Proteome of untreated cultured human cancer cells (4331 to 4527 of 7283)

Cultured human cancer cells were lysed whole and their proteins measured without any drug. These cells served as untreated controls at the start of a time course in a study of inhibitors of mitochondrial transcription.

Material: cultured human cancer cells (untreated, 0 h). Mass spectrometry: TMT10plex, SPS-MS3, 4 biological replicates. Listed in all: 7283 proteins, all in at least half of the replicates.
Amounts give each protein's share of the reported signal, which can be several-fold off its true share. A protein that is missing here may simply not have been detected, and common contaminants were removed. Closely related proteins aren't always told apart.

| Rank | Symbol | Protein | Abundance (ppm) |
| --- | --- | --- | --- |
| 4331 | DHX34 | Probable ATP-dependent RNA helicase DHX34 | 22 |
| 4332 | ZFP37 | Zinc finger protein 37 homolog | 22 |
| 4333 | NOP9 | Nucleolar protein 9 | 22 |
| 4334 | TMEM30A | Cell cycle control protein 50A | 22 |
| 4335 | MRPL10 | Large ribosomal subunit protein uL10m | 22 |
| 4336 | ZNG1A | Zinc-regulated GTPase metalloprotein activator 1A | 22 |
| 4337 | MSANTD2 | Myb/SANT-like DNA-binding domain-containing protein 2 | 22 |
| 4338 | TRAPPC6B | Trafficking protein particle complex subunit 6B | 22 |
| 4339 | SSBP2 | Single-stranded DNA-binding protein 2 | 22 |
| 4340 | RPAP1 | RNA polymerase II-associated protein 1 | 22 |
| 4341 | ARID3B | AT-rich interactive domain-containing protein 3B | 22 |
| 4342 | RABGEF1 | Rab5 GDP/GTP exchange factor | 22 |
| 4343 | WDR91 | WD repeat-containing protein 91 | 22 |
| 4344 | ZBTB40 | Zinc finger and BTB domain-containing protein 40 | 22 |
| 4345 | USP1 | Ubiquitin carboxyl-terminal hydrolase 1 | 22 |
| 4346 | PEAK1 | Inactive tyrosine-protein kinase PEAK1 | 22 |
| 4347 | MOCS2 | Molybdopterin synthase catalytic subunit | 22 |
| 4348 | WDR76 | WD repeat-containing protein 76 | 22 |
| 4349 | AAAS | Aladin | 22 |
| 4350 | FAIM | Fas apoptotic inhibitory molecule 1 | 22 |
| 4351 | FKBPL | FK506-binding protein-like | 22 |
| 4352 | C1orf198 | Uncharacterized protein C1orf198 | 22 |
| 4353 | GALT | Galactose-1-phosphate uridylyltransferase | 22 |
| 4354 | ALG1 | Chitobiosyldiphosphodolichol beta-mannosyltransferase | 22 |
| 4355 | NUDT15 | Nucleotide triphosphate diphosphatase NUDT15 | 21 |
| 4356 | TTC13 | Tetratricopeptide repeat protein 13 | 21 |
| 4357 | BECN1 | Beclin-1 | 21 |
| 4358 | BORCS7 | BLOC-1-related complex subunit 7 | 21 |
| 4359 | TAF9 | Transcription initiation factor TFIID subunit 9 | 21 |
| 4360 | CACTIN | Splicing factor Cactin | 21 |
| 4361 | ACBD7 | Acyl-CoA-binding domain-containing protein 7 | 21 |
| 4362 | ARID1A | AT-rich interactive domain-containing protein 1A | 21 |
| 4363 | EPB41L5 | Band 4.1-like protein 5 | 21 |
| 4364 | WASHC3 | WASH complex subunit 3 | 21 |
| 4365 | PPP2R5A | Serine/threonine-protein phosphatase 2A 56 kDa regulatory subunit alpha isoform | 21 |
| 4366 | CNST | Consortin | 21 |
| 4367 | BOLA1 | BolA-like protein 1 | 21 |
| 4368 | FCHSD2 | F-BAR and double SH3 domains protein 2 | 21 |
| 4369 | ABCB10 | ATP-binding cassette sub-family B member 10, mitochondrial | 21 |
| 4370 | PHF21A | PHD finger protein 21A | 21 |
| 4371 | RAB14 | Ras-related protein Rab-14 | 21 |
| 4372 | BRWD1 | Bromodomain and WD repeat-containing protein 1 | 21 |
| 4373 | DMAC2 | Distal membrane-arm assembly complex protein 2 | 21 |
| 4374 | CRTC1 | CREB-regulated transcription coactivator 1 | 21 |
| 4375 | METTL5 | rRNA N(6)-adenosine-methyltransferase METTL5 | 21 |
| 4376 | PHLDB3 | Pleckstrin homology-like domain family B member 3 | 21 |
| 4377 | ADGRE5 | Adhesion G protein-coupled receptor E5 | 21 |
| 4378 | TP53BP2 | Apoptosis-stimulating of p53 protein 2 | 21 |
| 4379 | NUBP1 | Cytosolic Fe-S cluster assembly factor NUBP1 | 21 |
| 4380 | CCDC102A | Coiled-coil domain-containing protein 102A | 21 |
| 4381 | EFHD1 | EF-hand domain-containing protein D1 | 21 |
| 4382 | LIN28A | Protein lin-28 homolog A | 21 |
| 4383 | NCAPH2 | Condensin-2 complex subunit H2 | 21 |
| 4384 | HERPUD1 | Homocysteine-responsive endoplasmic reticulum-resident ubiquitin-like domain member 1 protein | 21 |
| 4385 | ZNF8 | Zinc finger protein 8 | 21 |
| 4386 | CDK5RAP1 | Mitochondrial tRNA methylthiotransferase CDK5RAP1 | 21 |
| 4387 | SEL1L | Protein sel-1 homolog 1 | 21 |
| 4388 | RMDN3 | Regulator of microtubule dynamics protein 3 | 21 |
| 4389 | PAX2 | Paired box protein Pax-2 | 21 |
| 4390 | SMARCD1 | SWI/SNF-related matrix-associated actin-dependent regulator of chromatin subfamily D member 1 | 21 |
| 4391 | BAZ2B | Bromodomain adjacent to zinc finger domain protein 2B | 21 |
| 4392 | PALM3 | Paralemmin-3 | 21 |
| 4393 | ATP1B3 | Sodium/potassium-transporting ATPase subunit beta-3 | 21 |
| 4394 | EMSY | BRCA2-interacting transcriptional repressor EMSY | 21 |
| 4395 | RTN4 | Reticulon-4 | 21 |
| 4396 | PLEKHA1 | Pleckstrin homology domain-containing family A member 1 | 21 |
| 4397 | ALAD | Delta-aminolevulinic acid dehydratase | 21 |
| 4398 | CMC1 | COX assembly mitochondrial protein homolog | 21 |
| 4399 | ACAD11 | Acyl-CoA dehydrogenase family member 11 | 21 |
| 4400 | RAD51AP1 | RAD51-associated protein 1 | 21 |
| 4401 | BNIP3 | BCL2/adenovirus E1B 19 kDa protein-interacting protein 3 | 21 |
| 4402 | ALKBH2 | DNA oxidative demethylase ALKBH2 | 21 |
| 4403 | UGGT2 | UDP-glucose:glycoprotein glucosyltransferase 2 | 21 |
| 4404 | UFSP2 | Ufm1-specific protease 2 | 21 |
| 4405 | PIN4 | Peptidyl-prolyl cis-trans isomerase NIMA-interacting 4 | 21 |
| 4406 | RAB11FIP5 | Rab11 family-interacting protein 5 | 21 |
| 4407 | ATG4B | Cysteine protease ATG4B | 21 |
| 4408 | HACL1 | 2-hydroxyacyl-CoA lyase 1 | 21 |
| 4409 | SUPT7L | STAGA complex 65 subunit gamma | 21 |
| 4410 | METTL15 | 12S rRNA N(4)-cytidine methyltransferase METTL15 | 21 |
| 4411 | STX18 | Syntaxin-18 | 21 |
| 4412 | MTPAP | Poly(A) RNA polymerase, mitochondrial | 21 |
| 4413 | CEP83 | Centrosomal protein of 83 kDa | 21 |
| 4414 | RANBP9 | Ran-binding protein 9 | 21 |
| 4415 | B3GAT3 | Galactosylgalactosylxylosylprotein 3-beta-glucuronosyltransferase 3 | 21 |
| 4416 | TAOK2 | Serine/threonine-protein kinase TAO2 | 21 |
| 4417 | TRA2A | Transformer-2 protein homolog alpha | 20 |
| 4418 | SRFBP1 | Serum response factor-binding protein 1 | 20 |
| 4419 | GSTZ1 | maleylacetoacetate isomerase | 20 |
| 4420 | MAP4K5 | Mitogen-activated protein kinase kinase kinase kinase 5 | 20 |
| 4421 | UBR3 | E3 ubiquitin-protein ligase UBR3 | 20 |
| 4422 | VCPKMT | Protein N-lysine methyltransferase METTL21D | 20 |
| 4423 | SIL1 | Nucleotide exchange factor SIL1 | 20 |
| 4424 | ZNF16 | Zinc finger protein 16 | 20 |
| 4425 | RLF | Zinc finger protein Rlf | 20 |
| 4426 | CBX2 | Chromobox protein homolog 2 | 20 |
| 4427 | IQGAP3 | Ras GTPase-activating-like protein IQGAP3 | 20 |
| 4428 | KMT2B | Histone-lysine N-methyltransferase 2B | 20 |
| 4429 | SEZ6L2 | Seizure 6-like protein 2 | 20 |
| 4430 | NUDT2 | Bis(5'-nucleosyl)-tetraphosphatase [asymmetrical] | 20 |
| 4431 | TCF12 | Transcription factor 12 | 20 |
| 4432 | ATXN1L | Ataxin-1-like | 20 |
| 4433 | DUS1L | tRNA-dihydrouridine(16/17) synthase [NAD(P)(+)]-like | 20 |
| 4434 | CDK17 | Cyclin-dependent kinase 17 | 20 |
| 4435 | TRAF5 | TNF receptor-associated factor 5 | 20 |
| 4436 | CCM2 | Cerebral cavernous malformations 2 protein | 20 |
| 4437 | SURF4 | Surfeit locus protein 4 | 20 |
| 4438 | VPS26C | Vacuolar protein sorting-associated protein 26C | 20 |
| 4439 | PUDP | Pseudouridine-5'-phosphatase | 20 |
| 4440 | MTMR1 | Phosphatidylinositol-3-phosphate phosphatase MTMR1 | 20 |
| 4441 | CLK3 | Dual specificity protein kinase CLK3 | 20 |
| 4442 | SCRN2 | Secernin-2 | 20 |
| 4443 | MLF1 | Myeloid leukemia factor 1 | 20 |
| 4444 | GAMT | Guanidinoacetate N-methyltransferase | 20 |
| 4445 | THNSL1 | Threonine synthase-like 1 | 20 |
| 4446 | SPPL2A | Signal peptide peptidase-like 2A | 20 |
| 4447 | UBE2D3 | Ubiquitin-conjugating enzyme E2 D3 | 20 |
| 4448 | SENP6 | Sentrin-specific protease 6 | 20 |
| 4449 | GZF1 | GDNF-inducible zinc finger protein 1 | 20 |
| 4450 | TULP3 | Tubby-related protein 3 | 20 |
| 4451 | MIER1 | Mesoderm induction early response protein 1 | 20 |
| 4452 | QTRT2 | Queuine tRNA-ribosyltransferase accessory subunit 2 | 20 |
| 4453 | SP1 | Transcription factor Sp1 | 20 |
| 4454 | VPS37C | Vacuolar protein sorting-associated protein 37C | 20 |
| 4455 | GSDME | Gasdermin-E | 20 |
| 4456 | SDF2 | Stromal cell-derived factor 2 | 20 |
| 4457 | INPP4A | Inositol polyphosphate-4-phosphatase type I A | 20 |
| 4458 | ING4 | Inhibitor of growth protein 4 | 20 |
| 4459 | TTYH3 | Protein tweety homolog 3 | 20 |
| 4460 | DHCR7 | 7-dehydrocholesterol reductase | 20 |
| 4461 | MTMR3 | Phosphatidylinositol-3,5-bisphosphate 3-phosphatase MTMR3 | 20 |
| 4462 | ABHD10 | Palmitoyl-protein thioesterase ABHD10, mitochondrial | 20 |
| 4463 | TMEM70 | Transmembrane protein 70, mitochondrial | 20 |
| 4464 | NAGK | N-acetyl-D-glucosamine kinase | 20 |
| 4465 | CEND1 | Cell cycle exit and neuronal differentiation protein 1 | 20 |
| 4466 | OAS3 | 2'-5'-oligoadenylate synthase 3 | 20 |
| 4467 | JMJD6 | Bifunctional arginine demethylase and lysyl-hydroxylase JMJD6 | 20 |
| 4468 | STX3 | Syntaxin-3 | 20 |
| 4469 | USP40 | Ubiquitin carboxyl-terminal hydrolase 40 | 20 |
| 4470 | TCF7L2 | Transcription factor 7-like 2 | 20 |
| 4471 | NTHL1 | Endonuclease III-like protein 1 | 20 |
| 4472 | EEF1AKMT2 | EEF1A lysine methyltransferase 2 | 20 |
| 4473 | HEATR5B | HEAT repeat-containing protein 5B | 20 |
| 4474 | YKT6 | Synaptobrevin homolog YKT6 | 20 |
| 4475 | PSMB4 | Proteasome subunit beta type-4 | 20 |
| 4476 | CRTC2 | CREB-regulated transcription coactivator 2 | 20 |
| 4477 | GUK1 | Guanylate kinase | 20 |
| 4478 | XIRP2 | Xin actin-binding repeat-containing protein 2 | 20 |
| 4479 | FLVCR1 | Choline/ethanolamine transporter FLVCR1 | 20 |
| 4480 | AJUBA | LIM domain-containing protein ajuba | 20 |
| 4481 | MED26 | Mediator of RNA polymerase II transcription subunit 26 | 20 |
| 4482 | CBR4 | 3-oxoacyl-[acyl-carrier-protein] reductase | 20 |
| 4483 | CTNNAL1 | Alpha-catulin | 20 |
| 4484 | KDM4A | Lysine-specific demethylase 4A | 20 |
| 4485 | AKT2 | RAC-beta serine/threonine-protein kinase | 19 |
| 4486 | ZSWIM8 | Zinc finger SWIM domain-containing protein 8 | 19 |
| 4487 | SMPD4 | Sphingomyelin phosphodiesterase 4 | 19 |
| 4488 | COLGALT2 | Procollagen galactosyltransferase 2 | 19 |
| 4489 | MAP2K4 | Dual specificity mitogen-activated protein kinase kinase 4 | 19 |
| 4490 | VIPAS39 | Spermatogenesis-defective protein 39 homolog | 19 |
| 4491 | MTRR | Methionine synthase reductase | 19 |
| 4492 | COMMD6 | COMM domain-containing protein 6 | 19 |
| 4493 | MLST8 | Target of rapamycin complex subunit LST8 | 19 |
| 4494 | WASHC2C | WASH complex subunit 2C | 19 |
| 4495 | TTI2 | TELO2-interacting protein 2 | 19 |
| 4496 | NIPSNAP3A | Protein NipSnap homolog 3A | 19 |
| 4497 | DYNC2I1 | Cytoplasmic dynein 2 intermediate chain 1 | 19 |
| 4498 | WASF3 | Actin-binding protein WASF3 | 19 |
| 4499 | ARFIP2 | Arfaptin-2 | 19 |
| 4500 | CCDC138 | Coiled-coil domain-containing protein 138 | 19 |
| 4501 | GABPB1 | GA-binding protein subunit beta-1 | 19 |
| 4502 | UNG | Uracil-DNA glycosylase | 19 |
| 4503 | ZNHIT3 | Zinc finger HIT domain-containing protein 3 | 19 |
| 4504 | BCOR | BCL-6 corepressor | 19 |
| 4505 | R3HCC1L | Coiled-coil domain-containing protein R3HCC1L | 19 |
| 4506 | NAP1L5 | Nucleosome assembly protein 1-like 5 | 19 |
| 4507 | MTFR1L | Mitochondrial fission regulator 1-like | 19 |
| 4508 | RPE | Ribulose-phosphate 3-epimerase | 19 |
| 4509 | FNDC3B | Fibronectin type III domain-containing protein 3B | 19 |
| 4510 | KDM5B | Lysine-specific demethylase 5B | 19 |
| 4511 | PIMREG | Protein PIMREG | 19 |
| 4512 | ZFP62 | Zinc finger protein 62 homolog | 19 |
| 4513 | PRR3 | Proline-rich protein 3 | 19 |
| 4514 | TTL | Tubulin--tyrosine ligase | 19 |
| 4515 | ABCC1 | Multidrug resistance-associated protein 1 | 19 |
| 4516 | VPS25 | Vacuolar protein-sorting-associated protein 25 | 19 |
| 4517 | PPP1R26 | Protein phosphatase 1 regulatory subunit 26 | 19 |
| 4518 | EXO1 | Exonuclease 1 | 19 |
| 4519 | DHX35 | Probable ATP-dependent RNA helicase DHX35 | 19 |
| 4520 | SUDS3 | Sin3 histone deacetylase corepressor complex component SDS3 | 19 |
| 4521 | RABGGTA | Geranylgeranyl transferase type-2 subunit alpha | 19 |
| 4522 | NBDY | Negative regulator of P-body association | 19 |
| 4523 | GUSB | Beta-glucuronidase | 19 |
| 4524 | ABHD14B | Putative protein-lysine deacylase ABHD14B | 19 |
| 4525 | ARIH2 | E3 ubiquitin-protein ligase ARIH2 | 19 |
| 4526 | DIXDC1 | Dixin | 19 |
| 4527 | PLBD1 | Phospholipase B-like 1 | 19 |